== Glutathione depletion with buthionine sulfoximine in Txnrd1-knockout mouse Pfa1 fibroblasts ==

Pfa1 cells are immortalized mouse fibroblasts used as a model for ferroptosis. In this experiment, cells lacking the selenoprotein thioredoxin reductase 1 (Txnrd1) were treated with buthionine sulfoximine, which inhibits glutamate-cysteine ligase and so depletes glutathione. The treated cells were compared with untreated knockout cells. Both groups carried the ferroptosis inhibitor liproxstatin-1, so the comparison shows the response to losing both major thiol-reducing systems without the cells dying.

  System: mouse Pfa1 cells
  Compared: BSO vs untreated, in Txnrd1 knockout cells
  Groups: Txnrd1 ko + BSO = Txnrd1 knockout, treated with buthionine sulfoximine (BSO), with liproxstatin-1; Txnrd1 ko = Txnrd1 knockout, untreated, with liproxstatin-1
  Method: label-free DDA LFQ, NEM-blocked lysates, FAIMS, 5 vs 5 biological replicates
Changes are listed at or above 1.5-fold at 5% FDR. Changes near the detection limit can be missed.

Of 4351 proteins compared, 2 were higher and 2 lower in “Txnrd1 ko + BSO” than in “Txnrd1 ko”.

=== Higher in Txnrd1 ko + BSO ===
  Gadd45b, Growth arrest and DNA damage-inducible protein GADD45 beta  11×, 5/5 agree
  Hmox1, Heme oxygenase 1  2.2×, 5/5 agree

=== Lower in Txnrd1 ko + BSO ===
  Col1a1, Collagen alpha-1(I) chain  3.8×, 5/5 agree
  Gpc1, Glypican-1  2.7×, 5/5 agree

Heme oxygenase 1 and GADD45 beta both rose, and both are classic stress-inducible genes. Heme oxygenase 1 is a target of the NRF2 antioxidant response. Collagen alpha-1(I) and glypican-1 fell.